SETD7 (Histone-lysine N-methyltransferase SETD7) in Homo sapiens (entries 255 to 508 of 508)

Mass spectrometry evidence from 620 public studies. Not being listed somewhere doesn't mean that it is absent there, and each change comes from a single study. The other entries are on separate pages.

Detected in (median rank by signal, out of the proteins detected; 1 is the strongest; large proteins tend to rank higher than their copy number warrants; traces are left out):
* lung adenocarcinoma cells: no. 3600 of 7100 (2 studies, 2100 to 5100)
* HMy2.C1R cells: no. 3800 of 7700 (1 study)
* VCaP cells: no. 3400 of 6300 (2 studies, 3200 to 3600)
* AGS cells: no. 3100 of 5300 (3 studies, 2700 to 3500)
* retinal pigment epithelium: no. 3600 of 7100 (1 study)
* A2780 cells: no. 3700 of 7600 (2 studies, 3600 to 3900)
* endothelial colony forming cells: no. 3900 of 8300 (1 study)
* cultured adipocytes: no. 3300 of 6000 (1 study)
* QBI-293 cells: no. 3600 of 7000 (1 study)
* intermediate monocytes: no. 2800 of 4100 (1 study)
* A549 cells (Homo sapiens with Influenza A virus): no. 3600 of 7100 (4 studies, 3200 to 4600)
* hippocampus: no. 3000 of 4700 (2 studies, 2800 to 3200)
* NCI-H660 cells: no. 4200 of 9500 (1 study)
* CA1 region of hippocampus: no. 3200 of 5300 (1 study)
* OECM-1 cells: no. 3600 of 6700 (1 study)
* interventricular septum: no. 3200 of 5400 (1 study)
* HEK293T cells (Homo sapiens with Severe acute respiratory syndrome coronavirus 2): no. 3200 of 5200 (1 study)
* KM12 cells: no. 2900 of 4300 (1 study)
* Ewing sarcoma cells: no. 3800 of 7300 (1 study)
* NCI-H929 cells: no. 4100 of 8500 (1 study)
* fibroblasts (Homo sapiens with Murine respirovirus): no. 3800 of 7300 (1 study)
* SaOS-2 cells: no. 3200 of 5400 (2 studies, 1900 to 4600)
* DU145 cells: no. 3500 of 6200 (2 studies, 3100 to 3900)
* T-REx-293 cells: no. 4200 of 8900 (1 study)
* glioma stem cells: no. 4100 of 8500 (2 studies, 3600 to 4500)
* THP-1 macrophages: no. 3300 of 5500 (3 studies, 3100 to 3600)
* breast tumor: no. 3400 of 5800 (2 studies, 2400 to 4300)
* Jurkat cells: no. 3800 of 7100 (10 studies, middle half 3200 to 3900)
* fibroblasts (Homo sapiens with human cytomegalovirus): no. 3600 of 6600 (1 study)
* organotypic epidermis: no. 3700 of 6700 (1 study)
* kidney tubular epithelial cells: no. 4300 of 9200 (1 study)
* GSC456 glioblastoma stem cells: no. 3700 of 7000 (1 study)
* HPAF-II cells: no. 3100 of 4900 (1 study)
* entorhinal cortex: no. 3100 of 4800 (1 study)
* OCI-Ly1 cells: no. 4000 of 7900 (1 study)
* iPSC-derived midbrain dopaminergic neurons: no. 3700 of 6800 (2 studies, 2400 to 5000)
* Huh7 cells (Homo sapiens with SARS coronavirus): no. 3600 of 6500 (1 study)
* Huh7 xenograft tumor (Homo sapiens with Mus musculus): no. 3000 of 4400 (1 study)
* MEG-01 cells: no. 3900 of 7400 (1 study)
* dentate gyrus: no. 3200 of 4900 (1 study)
* temporal cortex: no. 3200 of 4800 (2 studies, 2800 to 3500)
* K562 cells: no. 4100 of 8100 (5 studies, 3100 to 5700)
* SNU-C5 cells (Homo sapiens with Escherichia coli): no. 4400 of 9100 (1 study)
* AML cells: no. 3400 of 5700 (1 study)
* OVCAR-8 cells: no. 3700 of 6300 (2 studies, 3600 to 3700)
* H1299 cells: no. 4000 of 7500 (2 studies, 3700 to 4300)
* renal proximal tubular epithelial cells (Homo sapiens with BK polyomavirus): no. 3700 of 6400 (1 study)
* HAP1 cells: no. 3900 of 7200 (7 studies, 2900 to 4200)
* BT40 cells: no. 3100 of 4600 (1 study)
* K029A cells: no. 3700 of 6300 (1 study)
* HaCaT cells: no. 4400 of 9000 (2 studies, 3900 to 4900)
* MDA-MB-468 cells: no. 4300 of 8800 (2 studies, 4200 to 4500)
* A375 cells: no. 3700 of 6200 (7 studies, 2600 to 4800)
* embryoid bodies: no. 3200 of 4700 (1 study)
* SNU-C5 cells: no. 4200 of 8000 (1 study)
* KM12C cells: no. 3900 of 6800 (1 study)
* exocrine pancreas: no. 3900 of 6700 (1 study)
* renal proximal tubular epithelial cells: no. 3800 of 6400 (1 study)
* pericytes: no. 3800 of 6500 (1 study)
* GP2d cells: no. 3700 of 6200 (1 study)
* monocyte-derived macrophages: no. 3800 of 6300 (2 studies, 3000 to 4600)
* ovarian tumor: no. 3800 of 6400 (1 study)
* HL-60 cells: no. 3600 of 5600 (2 studies, 3500 to 3700)
* iPSC-derived cardiomyocytes: no. 3900 of 6500 (1 study)
* cardiac organoids: no. 3900 of 6600 (1 study)
* colorectal cancer organoids: no. 3800 of 6200 (3 studies, 2100 to 4200)
* perirhinal cortex: no. 3400 of 4900 (1 study)
* MV4-11 cells: no. 4100 of 7400 (3 studies, 4000 to 4500)
* sperm: no. 4000 of 6800 (2 studies, 2600 to 5300)
* SK-OV-3 cells: no. 3300 of 4800 (1 study)
* iPSC-derived cardiac cells: no. 4000 of 6800 (1 study)
* tumor pericytes: no. 3600 of 5600 (1 study)
* pancreatic islets: no. 4100 of 6900 (1 study)
* OV81.2 cells: no. 4100 of 7200 (1 study)
* SW1463 cells: no. 4500 of 8600 (1 study)
* telencephalic organoids: no. 3800 of 5900 (1 study)
* Calu-3 cells (Homo sapiens with Severe acute respiratory syndrome coronavirus 2): no. 4300 of 7500 (2 studies, 4200 to 4300)
* liver metastasis: no. 4100 of 7000 (1 study)
* BT-20 cells: no. 3800 of 6000 (2 studies, 2400 to 5200)
* Flp-In T-REx 293 cells: no. 4500 of 8300 (1 study)
* cultured cancer cells: no. 4500 of 8300 (1 study)
* SH-SY5Y cells: no. 4600 of 8600 (8 studies, middle half 3900 to 4800)
* HEL cells: no. 3700 of 5500 (1 study)
* H460 cells: no. 4000 of 6500 (1 study)
* HMC3 cells: no. 4500 of 8100 (2 studies)
* PNT1A cells: no. 3600 of 5300 (1 study)
* pancreas: no. 4000 of 6200 (1 study)
* neural progenitor cells: no. 4200 of 6700 (2 studies, 3100 to 5200)
* differentiated neural progenitor cells: no. 3900 of 5900 (1 study)
* GAMG cells: no. 4100 of 6600 (1 study)
* D283 Med cells: no. 5000 of 9600 (1 study)
* A375R cells: no. 3900 of 5600 (1 study)
* tumor: no. 4100 of 6200 (1 study)
* MIA PaCa-2 cells: no. 4200 of 6500 (4 studies, 3300 to 5000)
* ML-2 cells: no. 4000 of 5800 (1 study)
* kidney: no. 4200 of 6400 (1 study)
* OCI-AML2 cells: no. 4000 of 6100 (1 study)
* JJN-3 cells: no. 4800 of 8400 (1 study)
* AsPC-1 cells: no. 4300 of 6700 (1 study)
* KYSE-270 cells: no. 4800 of 8300 (1 study)
* prefrontal cortex: no. 4800 of 8500 (1 study)
* testis: no. 4000 of 5700 (1 study)
* SET-2 cells: no. 4100 of 5900 (1 study)
* HepG2 cells: no. 4200 of 6200 (1 study)
* SK-N-BE(2) cells: no. 4600 of 7600 (1 study)
* head and neck squamous cell carcinoma tumor: no. 5100 of 9200 (1 study)
* SW620 cells: no. 4400 of 6700 (2 studies, 4100 to 4700)
* HFFF2 cells: no. 4500 of 6700 (1 study)
* WM239A cells: no. 4700 of 7200 (1 study)
* skin tumor: no. 4500 of 6500 (1 study)
* microglia: no. 4700 of 7200 (1 study)
* LM2 cells: no. 4800 of 7400 (1 study)
* KBM-7 cells: no. 4800 of 7500 (1 study)
* RC-K8 cells: no. 4900 of 7800 (1 study)
* SW1990 cells: no. 4700 of 7000 (1 study)
* pancreatic neuroendocrine neoplasm: no. 4800 of 7000 (1 study)
* SK-MEL-28 cells: no. 6000 of 11000 (1 study)
* Merkel cell carcinoma xenograft tumor (Homo sapiens with Mus musculus): no. 6100 of 11000 (1 study)
* colon organoids: no. 5100 of 7500 (1 study)
* 1321N1 cells: no. 6200 of 11000 (1 study)
* MEL202 R625G-DEG cells: no. 5400 of 7900 (1 study)
* iPSC-derived dopaminergic neurons: no. 5800 of 8800 (1 study)
* lentoid bodies: no. 5900 of 8700 (1 study)
* embryonic stem cells: no. 6200 of 9200 (2 studies)

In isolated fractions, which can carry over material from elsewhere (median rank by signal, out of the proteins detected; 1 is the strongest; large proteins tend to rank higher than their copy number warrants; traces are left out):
* HEK293F cells, microsomes: no. 190 of 3500 (1 study)
* myotubes, culture medium: no. 330 of 2500 (1 study)
* HEK293F cells, cytoplasm: no. 1200 of 5700 (1 study)
* IMR-90 cells, soluble fraction: no. 1600 of 7100 (1 study)
* fibroblasts, cytosol: no. 1700 of 6100 (1 study)

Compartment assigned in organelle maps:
* cytosol (UniProt gives nucleus and chromosome): U2OS cells, NCI-H2009 cells, HEK293 cells, SGBS adipocytes, SGBS preadipocytes, A549 cells
* cytosol, including cytoskeleton (UniProt gives nucleus and chromosome): HCC827 cells, MCF7 cells

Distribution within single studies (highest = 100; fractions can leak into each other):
* prostate cancer cell lines 100, autonomic ganglia cancer cell lines 85, haematopoietic and lymphoid cancer cell lines 83, breast cancer cell lines 63, down to upper aerodigestive tract cancer cell lines 31
* LCC2 cells 100, HCC1937 cells 92, MCF7 cells 84, HCC1954 cells 84, down to BT-549 cells 43
* MDA-MB-453 cells 100, MDA-MB-231 cells 88, SUM185PE cells 76, HCC1937 cells 68, down to HCC2157 cells 44
* foreskin fibroblasts 100, embryoid bodies 30, induced pluripotent stem cells 14
* HT-29 cells 100, RKO cells 65, induced pluripotent stem cells 7
* foreskin fibroblasts 100, embryoid bodies 29, embryonic stem cells 14
* foreskin fibroblasts 100, embryoid bodies 44, embryonic stem cells 20
* ALL-PO cells 100, 697 cells 88, NALL-1 cells 80, TMD5 cells 80, down to COG-LL-356h cells 25
* TT cells 100, SU.86.86 cells 84, KYSE-270 cells 35
* RPE1 cells 100, HCT116 cells 98, U2OS cells 58, HEK293T cells 48
* Huh7 cells 100, PH5CH hepatocytes 83, SNU-387 cells 69, PLC/PRF/5 cells 68, down to HLE cells 32
* MCF7 cells 100, SK-MEL-147 cells 94, LPS141 cells 75, BLM cells 65, down to K562 cells 6
* Panc 10.05 cells 100, HPAC cells 53, PANC-1 cells 38, MIA PaCa-2 cells 31, down to SW1990 cells 18
* RKO cells 100, MCF7 cells 84, LNCaP cells 66, HEK293 cells 64, down to K562 cells 7
* Huh7 cells 100, PH5CM-LTb1 cells 96, PH5CH-LTm cells 82, PH5CH cells 82, down to HLE cells 32
* NCI-H1437 cells culture medium 100, NCI-H1975 cells culture medium 61, NCI-H23 cells culture medium 34
* fractions of HEK293T cells: REEP5-positive ER membrane vesicles 100, microsomes 39, whole 34

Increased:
* PeS-9 (4 µM, 48 h) vs DMSO vehicle, in human 22Rv1 prostate cancer cells: 2.2-fold (n=3)
* doxycycline-induced EWSR1-FLI1 knockdown vs untreated, in human A673 Ewing sarcoma cells with doxycycline-inducible EWSR1-FLI1 shRNA: 1.6-fold (n=3)
* EBV infection (2 days) vs uninfected, in primary B cells isolated from human peripheral blood and cultured: 2.1-fold (n=3)
* EBV infection (4 days) vs uninfected, in primary B cells isolated from human peripheral blood and cultured: 1.9-fold (n=3)
* EBV infection (7 days) vs uninfected, in primary B cells isolated from human peripheral blood and cultured: 1.6-fold (n=3)
* 24 h after induction vs uninduced, both DMSO vehicle, in chromatin fraction of human BLaER1 cells: 2.3-fold (n=3)
* SARS-CoV-2 infection (24 h) vs mock, in human Calu-3 cells: 1.4-fold (n=3)
* STBD1 siRNA knockdown vs control siRNA, in human clear cell renal cell carcinoma (ccRCC) cell line cells: 1.7-fold (n=3)
* doxycycline-induced EWSR1-FLI1 knockdown vs untreated, in human CHLA-10 Ewing sarcoma cells with doxycycline-inducible EWSR1-FLI1 shRNA: 2-fold (n=3)
* interferon gamma (600 ng/ml, 48 h) vs DMSO vehicle control, in colorectal cancer patient-derived organoid cells expanded in culture: 2.2-fold (n=3)
* cortical organoids (IDMA medium) vs undifferentiated iPSCs, in 10-week cortical organoids differentiated from human induced pluripotent stem cells vs human induced pluripotent stem cells (UCLiOO017-A-1 line): quantified only in IDMA organoid (n=3)
* cortical organoids (BrainPhys medium) vs undifferentiated iPSCs, in 10-week cortical organoids differentiated from human induced pluripotent stem cells vs human induced pluripotent stem cells (UCLiOO017-A-1 line): quantified only in BrainPhys organoid (n=3)
* embryoid bodies vs iPSCs, in embryoid bodies differentiated from human hi12 iPSCs vs human hi12 induced pluripotent stem cells: 2.2-fold (n=3)
* embryoid body differentiation vs undifferentiated stem cells, in embryoid bodies differentiated from human H9 embryonic stem cells vs human H9 embryonic stem cells: 2-fold (n=3)
* embryoid body differentiation vs undifferentiated stem cells, in embryoid bodies differentiated from human HS980 embryonic stem cells vs human HS980 embryonic stem cells: 2.1-fold (n=3)
* cysteine-free medium vs complete medium (24 h), in human HEK293T cells: 1.5-fold (n=4)
* follistatin vs untreated, in human embryonic stem cell-derived skeletal muscle myotubes (GENEA016 line) differentiated in culture: 1.8-fold (n=3)
* induced hepatocytes vs iPSCs, both control, in induced hepatocytes differentiated from human iPSCs in culture vs human induced pluripotent stem cells: quantified only in iHep control (n=5)
* differentiation time point 10 vs time point 1, in human iPSC-derived NGN2-induced glutamatergic neurons: 12-fold (n=2)
* day 1 vs day 0 of neuronal differentiation, in H9 human embryonic stem cells differentiating into induced neurons by NGN2 induction: 2.3-fold (n=2)
* day 2 vs day 0 of neuronal differentiation, in H9 human embryonic stem cells differentiating into induced neurons by NGN2 induction: 4.7-fold (n=2)
* day 4 vs day 0 of neuronal differentiation, in H9 human embryonic stem cells differentiating into induced neurons by NGN2 induction: 6.1-fold (n=2)
* day 6 vs day 0 of neuronal differentiation, in H9 human embryonic stem cells differentiating into induced neurons by NGN2 induction: 7.1-fold (n=2); this study has 3 more such comparisons
* day 7 of neuronal induction vs undifferentiated iPSCs, in human iPSC-derived cells carrying doxycycline-inducible NGN2, cultured feeder-free: quantified only in Day 7 neurons (n=3)
* day 60 vs day 5 of maturation, wild type, in human iPSC-derived cardiomyocytes: 3.6-fold (n=3)
* day 17 of differentiation vs day 0, in human induced pluripotent stem cells differentiated into keratinocytes in culture: 8.1-fold (n=5)
* day 4 of differentiation vs day 0 iPSCs, in human Ff-I01 iPSCs differentiated into hepatocyte-like cells in 2D culture: 6.8-fold (n=2)
* day 7 of differentiation vs day 0 iPSCs, in human Ff-I01 iPSCs differentiated into hepatocyte-like cells in 2D culture: 3.4-fold (n=3)
* day 9 of differentiation vs day 0 iPSCs, in human Ff-I01 iPSCs differentiated into hepatocyte-like cells in 2D culture: 3.2-fold (n=3)
* day 11 of differentiation vs day 0 iPSCs, in human Ff-I01 iPSCs differentiated into hepatocyte-like cells in 2D culture: 3.2-fold (n=3); this study has 3 more such comparisons
* CTL019 CAR-T cells (3 days) vs no CAR-T cells, non-targeting control, in human JeKo-1 mantle cell lymphoma cells with CRISPR activation: 4.7-fold (n=3)
* LIN28A shRNA knockdown vs scrambled shRNA, in human imatinib-resistant ImR K562 cells transduced with shRNA: 1.9-fold (n=3)
* PUM2 siRNA vs non-targeting siRNA, in human KGN granulosa tumor cells: 3.3-fold (n=3)
* differentiation day 2 (48 h) vs proliferating myoblasts (day -1), in immortalized human KM155C25 skeletal muscle satellite cells: 1.5-fold (n=3)
* differentiation day 3 (72 h) vs proliferating myoblasts (day -1), in immortalized human KM155C25 skeletal muscle satellite cells: 2.6-fold (n=3)
* differentiation day 4 (96 h) vs proliferating myoblasts (day -1), in immortalized human KM155C25 skeletal muscle satellite cells: 3.9-fold (n=3)
* long-term estrogen-deprived (LTED) vs parental, both serum-starved and unstimulated, in human MCF7 breast cancer cells: 1.7-fold (n=3)
* PMA (96 h) vs untreated, in human MO3.13 oligodendroglial cell line: 3.4-fold (n=3)
* differentiation medium vs proliferation medium, in immortalized human skeletal muscle cells (7304.1 line) in differentiation medium vs immortalized human skeletal muscle cells (7304.1 line) in proliferation medium: quantified only in differentiated control (n=3)
* IGF1 supplementation vs none, day 5 of differentiation, in primary human myotubes differentiated in culture from skeletal muscle myoblasts in serum-free medium: 1.6-fold (n=4)
* day 10 vs day 1 of differentiation, without IGF1, in primary human myotubes differentiated in culture from skeletal muscle myoblasts in serum-free medium: 5.6-fold (n=4)
* day 10 vs day 1 of differentiation, with IGF1, in primary human myotubes differentiated in culture from skeletal muscle myoblasts in serum-free medium: 5.2-fold (n=4)
* day 120 vs day 40 in hSYN1::dTomato+ neurons, in hSYN1::dTomato-positive cells FACS-sorted from telencephalic organoids grown from human H9 dual reporter stem cells: 2.3-fold (n=3)
* 5 uM brequinar (7 days) vs DMSO, in human PaTu-8902 pancreatic cancer cells: 1.4-fold (n=3)
* miR-143 mimic vs scrambled control miRNA, in primary human retinal endothelial cells: 2.1-fold (n=4)
* 10 µM TBBPA vs DMSO (8 days), in in vitro differentiated human SGBS adipocytes: 2.9-fold (n=4)
* 10 µM TCBPA vs DMSO (8 days), in in vitro differentiated human SGBS adipocytes: 1.8-fold (n=4)
* differentiated vs undifferentiated, wild type, in human SH-SY5Y neuroblastoma cells: 2.4-fold (n=3)
* day 60 vs day 40, in intact dorsal forebrain-enriched telencephalic organoids grown from human H9 embryonic stem cells: 1.4-fold (n=3)
* temozolomide for 6 days vs untreated, in human U251 glioblastoma cells under continuous temozolomide treatment: 1.7-fold (n=5)
* CPSF6 knockdown vs non-silencing control, both at 37 °C, in human U-2 OS osteosarcoma cells: 2.2-fold (n=4)
* CPSF6 knockdown vs non-silencing control, both at 39 °C, in human U-2 OS osteosarcoma cells: 2-fold (n=4)
* etoposide-resistant WERI-ETOR vs parental WERI-RB1, in human WERI-RB1 retinoblastoma cells: 3.3-fold (n=5)

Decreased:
* actinomycin D + nutlin-3a vs untreated, in human A549 lung carcinoma cells (lysate): 1.9-fold (n=3)
* IFN-beta deltaS13 10x vs mock, in human A549 lung epithelial cells carrying an ISG15-promoter Renilla reporter (AIR cells): 1.7-fold (n=3)
* adrenocortical tumour vs normal adrenal tissue, in adrenal gland tissue from children: 1.6-fold (n=32)
* EBV infection (28 days) vs uninfected, in primary B cells isolated from human peripheral blood and cultured: 3.7-fold (n=3)
* BT-549 triple-negative breast cancer cells vs non-tumorigenic MCF-10A cells, in human BT-549 breast cancer cells vs human MCF-10A breast epithelial cells: 6-fold (n=9)
* differentiated cells vs stem cells, in differentiated epithelial cells of human colon organoids grown in vitro vs stem cells of human colon organoids grown in vitro: 1.6-fold (n=3)
* 14 days of differentiation (PBS) vs undifferentiated, in human neural stem cells differentiated in culture for 14 days vs human neural stem cells in culture: 1.5-fold (n=3)
* STIL vs FOXJ1-negative epithelium, in laser-microdissected epithelial cells from human fallopian tube lesions and high-grade serous carcinoma: 1.5-fold (n=8)
* invasive carcinoma vs FOXJ1-negative epithelium, in laser-microdissected epithelial cells from human fallopian tube lesions and high-grade serous carcinoma: 1.6-fold (n=6)
* gefitinib-resistant HCC827/GR vs parental HCC827, in human HCC827 lung adenocarcinoma cells: 1.8-fold (n=3)
* BI03058451 (1 µM, 24 h) vs DMSO, in human HEK293 cells: 1.3-fold (n=3)
* cycloheximide (100 µg/ml, 24 h) vs DMSO, in human HEK293 cells: 1.3-fold (n=3)
* cPDS vs untreated, in human HEK293T cells: 1.9-fold (n=5)
* serum-free substitute vs fetal bovine serum at seeding, 1 week culture, in 3D spheroids of primary human hepatocytes: quantified only in FBS week 1 (n=4)
* HCMV infection (72 h) vs mock, in wild-type cells, in human HFF-1 foreskin fibroblasts: 2-fold (n=4)
* HCMV infection (72 h) vs mock, in ZAP knockout cells, in human HFF-1 foreskin fibroblasts: 1.9-fold (n=4)
* venetoclax-azacitidine resistant subline vs parental, in human HL-60 acute myeloid leukemia cells: 2.1-fold (n=4)
* Torin2 (24 h) vs DMSO, in human HMC3 microglial cells: 1.7-fold (n=3)
* CCPG1 loss added to FAM134A/B/C and TEX264 quadruple knockout (quintuple vs quadruple knockout), in day-12 induced neurons derived from human H9 embryonic stem cells: 1.3-fold (n=3)
* iPSC 201B7 vs parental dermal fibroblasts, in human induced pluripotent stem cells 201B7 vs human dermal fibroblasts HDF1388 in culture: 33-fold (n=3)
* apical-out suspension culture vs Matrigel culture, both in differentiation medium for 6 days, in human jejunal enteroids derived from adult stem cells: 2.3-fold (n=4)
* co-culture with neural progenitor cells vs spheroids alone, in human MCF-7 breast cancer cells FACS-sorted from 3D spheroids: 1.3-fold (n=4)
* CD44 siRNA knockdown vs control, in human MDA-MB-231 breast cancer cells: 1.3-fold (n=3)
* CASP3 shRNA vs scrambled shRNA, 3 days after transduction, in human MDA-MB-231 breast cancer cells: 1.5-fold (n=2)
* BMH-21 (18 h) vs untreated, in human MDA-MB-231 breast cancer cells: 1.5-fold (n=5)
* radioresistant vs parental (radiosensitive), in human MDA-MB-231 triple-negative breast cancer cells: 2.5-fold (n=3)
* Plasmax vs DMEM culture medium, in human MDA-MB-231BR breast cancer cells: 3.1-fold (n=3)
* PC3 prostate cancer cells vs benign RWPE-1 cells, both in MEM, in human PC3 prostate cancer cells vs human RWPE-1 benign prostate epithelial cells: 2.2-fold (n=3)
* day 3 vs day 0 of neuronal induction, 2D culture, in human ReNcell neural stem cells differentiated into neurons: 1.5-fold (n=2)
* day 8 vs day 0 of neuronal induction, 2D culture, in human ReNcell neural stem cells differentiated into neurons: 1.6-fold (n=2)
* day 3 vs day 0 of neuronal induction, 3D culture, in human ReNcell neural stem cells differentiated into neurons: 1.5-fold (n=2)
* day 8 vs day 0 of neuronal induction, 3D culture, in human ReNcell neural stem cells differentiated into neurons: 1.6-fold (n=2)
* day 18 vs day 0 of neuronal induction, 3D culture, in human ReNcell neural stem cells differentiated into neurons: 1.6-fold (n=2)
* rosiglitazone vs DMSO (4 days), in in vitro differentiated human SGBS adipocytes: 2.2-fold (n=4)
* 10 µM TBBPS vs DMSO (4 days), in in vitro differentiated human SGBS adipocytes: 2.3-fold (n=4)
* rosiglitazone vs DMSO (8 days), in in vitro differentiated human SGBS adipocytes: 1.7-fold (n=3)
* PMA-differentiated M0 macrophages vs undifferentiated THP-1 monocytes, in PMA-differentiated human THP-1 macrophages vs human THP-1 cells: 1.6-fold (n=3)

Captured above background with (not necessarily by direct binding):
* EHMT2-BirA*Flag pull-down vs BirA*Flag alone, in streptavidin pull-downs from human HEK293 cells: 9.9-fold (n=3)

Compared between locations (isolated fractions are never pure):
* nucleus vs cytosol, resting cells, in Homo sapiens CD4+ T cells: 3.1-fold lower (n=3)
* membrane/organelle fraction vs cytosol, resting cells, in Homo sapiens CD4+ T cells: 2.9-fold lower (n=3)
* isolated cerebral vessels vs bulk cortical tissue, in cortical brain tissue of healthy adult humans: 3.4-fold lower (n=4)
* fibroblasts vs iPSCs, in Homo sapiens: 7.4-fold higher (n=3)
* foreskin fibroblasts vs H9 embryonic stem cells, in Homo sapiens: 7-fold higher (n=3)
* foreskin fibroblasts vs HS980 embryonic stem cells, in Homo sapiens: 4.9-fold higher (n=3)
* immortalized HCMEC/D3 cells vs primary HBMVEC, in Homo sapiens: 2.2-fold lower (n=3)
* nuclear fraction vs cytoplasmic fraction, in Homo sapiens HEK293F cells: 3.9-fold lower (n=4)
* HLE cells vs PH5CH hepatocytes, in Homo sapiens: 2.6-fold lower (n=3)
* HT-29 cells vs iPSCs, in Homo sapiens: 14-fold higher (n=3)
* hiPS cells vs HEK293 cells, both carrying inducible KRAB-dCas9, in Homo sapiens: 4-fold lower (n=3)
* hSYN1::dTomato+ neurons vs SOX2::EGFP+ progenitors at day 120, in Homo sapiens: 1.5-fold higher (n=3)
* PC3 vs 22RV1 cells, both vehicle controls in full medium, in Homo sapiens: 2.1-fold lower (n=2)
* RKO cells vs iPSCs, in Homo sapiens: 9.4-fold higher (n=3)

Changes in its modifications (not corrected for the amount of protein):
* S3 phosphorylation (Q8WTS6): 2 µM rosiglitazone vs solvent control, in differentiated human SGBS adipocytes at day 12: 1.6-fold lower (n=4)